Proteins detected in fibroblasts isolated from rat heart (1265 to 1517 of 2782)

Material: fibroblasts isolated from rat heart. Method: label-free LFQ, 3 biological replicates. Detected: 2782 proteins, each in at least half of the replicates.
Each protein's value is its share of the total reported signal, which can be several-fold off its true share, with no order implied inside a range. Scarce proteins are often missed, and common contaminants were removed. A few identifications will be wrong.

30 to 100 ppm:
Abi1 [Q9QZM5]; Acaa2 [P13437]; Acadsb [P70584]; Acot2 [O55171]; Acp2 [P20611]; Acp6 [Q4FZU0]; Acsl1 [P18163]; Ada [Q920P6]; Add1 [Q63028]; Adk [Q64640]; Adrm1 [Q9JMB5]; Afap1l2 [F1M5W8]; Agfg1 [Q4KLH5]; Agps [Q9EQR2]; Akr1b8 [G3V786]; Akr7a2 [Q8CG45]; Akt1 [P47196]; Alb [P02770]; Aldh6a1 [Q02253]; Appl1 [D3ZWA8]; Arfgap1 [Q62848]; Arhgef7 [O55043]; Ate1 [D4A2N1]; Atp13a1 [G3V7I3]; Atp2b1 [P11505]; Atp5me [P29419]; Atp5mf [D3ZAF6]; Atp5mg [Q6PDU7].
Atp5mk [Q9JJW3]; Atp6v0a1 [P25286]; Atp6v1f [P50408]; Bcap31 [Q6AY58]; Bicd2 [Q712J3]; Bin1 [O08839]; Birc6 [F1LY70]; Bzw2 [Q9WTT7]; Cab39 [A0A0G2JZH0]; Cbx3 [Q5RJK5]; Ccdc47 [Q5U2X6]; Ccn1 [Q9ES72]; Cd151 [Q9QZA6]; Cdc42ep1 [A1A5P0]; Cep170 [D3ZET9]; Chchd3 [D3ZUX5]; Ckap5 [F1M949]; Clip2 [O55156]; Cnp [P13233]; Commd3 [Q6P9U3]; Comt [P22734]; Comtd1 [D3ZM21]; Cops5 [F7EUU4]; Cops7a [G3V8Z9]; Cops8 [Q6P4Z9]; Copz2 [D4ADP9]; Cpne1 [D4A1R8]; Cpt2 [P18886].
Csde1 [P18395]; Csrp3 [P50463]; Cul3 [B5DF89]; Cul4a [B2RYJ3]; Cul5 [Q9JJ31]; Cyb5r1 [Q5EB81]; Cyrib [B2GUZ9]; Dclk1 [A0A0G2KB92]; Dcps [Q8K4F7]; Dhrs1 [Q6AXY8]; Dst [D3ZC56]; Ece1 [P42893]; Echs1 [P14604]; Eef1e1 [B2RYN3]; Efl1 [D3ZXJ5]; Eif2a [D3ZUV3]; Eif2b5 [Q64350]; Eif4a2 [Q5RKI1]; Eif4e [P63074]; Enoph1 [Q5PPH0]; Epm2aip1 [F1M471]; Ethe1 [B0BNJ4]; Fkbp4 [Q9QVC8]; Fkbp7 [D3Z9M5]; Fxr1 [Q5XI81]; Fyn [Q62844]; Gipc1 [Q9Z254]; Glipr2 [F1M5V2].
Gmppa [Q5XIC1]; Gmppb [D4A746]; Golga3 [D3ZLD5]; Golga4 [Q5U4E6]; Gpc1 [P35053]; Gpnmb [Q6P7C7]; Grb10 [P0CE43]; Grsf1 [A0A0G2JTY6]; Gsk3b [P18266]; Gsr [P70619]; Gys1 [A2RRU1]; Hadh [Q9WVK7]; Hdac6 [A0A0G2QC41]; Hdgfl2 [Q925G1]; Heatr5a [F1LSK5]; Hexa [Q641X3]; Hmbs [P19356]; Hnrnpm [Q62826]; Hsd17b12 [Q6P7R8]; Hspb6 [P97541]; Hyi [F1LZJ4]; Icam1 [Q00238]; Idh3g [P41565]; Inf2 [E9PT22]; Itga7 [Q63258]; Itm2c [Q5PQL7]; Jpt1 [Q6AXU6]; Kank2 [D3ZD05].
Kif1a [F1M4A4]; Kpna6 [A0A0G2JZS1]; Lamtor1 [Q6P791]; Ldb3 [A0A096MJ01]; Lgals3 [P08699]; Lims1 [C0KUC6]; Ltn1 [F1M9Q3]; Lypla2 [Q9QYL8]; Maged2 [Q3B7U1]; Map1lc3b [Q62625]; Map2k4 [F1LP57]; Map6 [Q63560]; Mboat7 [G3V7N6]; Mccc2 [Q5XIT9]; Mcfd2 [Q8K5B3]; Mesd [Q5U2R7]; Mical2 [D4A1F2]; Minpp1 [O35217]; Mogs [O88941]; Mpst [P97532]; Mrpl12 [D3ZXF9]; Mtfr1l [Q5XII9]; Mthfd2 [D4A1Y5]; Mtx2 [Q5U1Z9]; Myl9 [Q64122]; Myo1b [Q05096]; Naa25 [Q6QI44]; Napa [P54921].
Nceh1 [B2GV54]; Ndel1/Nde1 [Q78PB6]; Ndrg2 [Q8VBU2]; Ndufa5 [Q63362]; Ndufb8 [B2RYS8]; Ndufs4 [Q5XIF3]; Ndufs7 [Q5RJN0]; Ndufs8 [B0BNE6]; Nedd4l [F1LRN8]; Nit1 [Q7TQ94]; Nppa [P01161]; Npr3 [P41740]; Nsun2 [D4A3S8]; Nudt2 [Q6PEC0]; Nup62 [P17955]; Oga [Q8VIJ5]; ES1 protein homolog, mitochondrial (P56571); Pacsin2 [Q9QY17]; Papss1 [A0A0G2K0L0]; Pawr [Q62627]; Pdcd6 [G3V7W1]; Pfdn5 [B5DFN4]; Pgpep1 [Q76IC5]; Phldb1 [Q63312]; Phpt1 [D3ZP47]; Pir [Q5M827]; Plbd2 [Q4QQW8]; Ppfibp1 [A0A0G2K781].
Ppm1g [F1LNI5]; Ppp2r4 [B2RYQ2]; Ppp2r5d [F1MAA3]; Ppp3ca [P63329]; Prmt5 [D4A0E8]; Prpf19 [Q9JMJ4]; Psmb7 [Q9JHW0]; Psmd14 [Q4V8E2]; Ptgr1 [P97584]; Ptk2 [O35346]; Ptpn23 [O88902]; Pxn [Q66H76]; Rab11fip5 [A0A0G2K1W1]; Rab31 [Q6GQP4]; Rab5b [A1L1J8]; Rabep1 [O35550]; Rap1gds1 [A0A0G2K1D2]; Rbbp4 [D4A250]; Rcc2 [F1LVV4]; Relch [D3ZJ01]; Renbp [P51607]; Rer1 [Q498C8]; Ro60 [D3ZRN5]; Rpl22 [P47198]; Rpl38 [P63174]; Rras2 [Q5BJU0]; Scamp3 [E9PTW1]; Scyl1 [Q5M9F8].
Sdc2 [P34900]; Sdf4 [Q91ZS3]; Sec11a [P42667]; Sec16a [D3ZN76]; Sec24b [D3ZW15]; Selenbp1 [Q8VIF7]; Sephs1 [D3ZFY0]; Serpinb9 [Q6AYF8]; Sf1 [F1LSC3]; Sfxn1 [Q63965]; Sfxn3 [Q9JHY2]; Skic2 [A0A0G2QC02]; Slc25a1 [P32089]; Slc39a7 [Q6MGB4]; Snx4 [E9PU13]; Spata5 [D4A6T1]; Srpra [Q3KRC3]; Srsf5 [Q09167]; Stat1 [F1M9D6]; Stk24 [B0LT89]; Stom [Q5XI04]; Stub1 [A6HD62]; Syap1 [F7F350]; Tbc1d15 [F7EZ89]; Tbcb [Q1RP74]; Tbcd [F1M1D5]; Tm9sf2 [Q66HG5]; Tmem119 [B2RYL3].
Tmem59 [D3ZTP3]; Tmod3 [Q6AXW2]; Tmsb10 [P63312]; Tmtc3 [D3ZUJ8]; Tmx3 [M0R402]; Tnpo2 [D3ZER6]; Tra2b [P62997]; Trim28 [O08629]; Ttc1 [Q66H09]; Tuba1c [Q6AYZ1]; Uba2 [F1LS72]; Uba3 [Q99MI7]; Uba5 [Q5M7A4]; Uba6 [D4A8H3]; Ubap2 [A0A0G2JYD1]; Ube2h [M0R4P9]; Ubqln2 [D4AA63]; Ubr1 [D3ZQC6]; Ubxn4 [Q5HZY0]; Ufm1 [Q5BJP3]; Urod [P32362]; Usp7 [Q4VSI4]; Vasn [D3ZAE6]; Vbp1 [M0R919]; Vps45 [O08700]; Washc5 [F1M1B3]; Wwc3 [M0R8P6]; Yap1 [Q2EJA0].
Zmpste24 [D4A5K6].